Title: PPC1 (Phosphoenolpyruvate carboxylase) in Glycine max

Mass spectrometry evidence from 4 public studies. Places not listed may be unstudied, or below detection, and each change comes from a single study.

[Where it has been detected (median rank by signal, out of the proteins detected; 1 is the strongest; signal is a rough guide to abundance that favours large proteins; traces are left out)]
- seed: #590 of 3500 (1 study)
- alternative protein food: #1500 of 4300 (1 study)
- leaf: #4500 of 7200 (1 study)

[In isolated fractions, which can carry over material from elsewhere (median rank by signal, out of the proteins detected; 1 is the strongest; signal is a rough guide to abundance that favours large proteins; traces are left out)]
- root nodule, mitochondria: #500 of 2600 (1 study)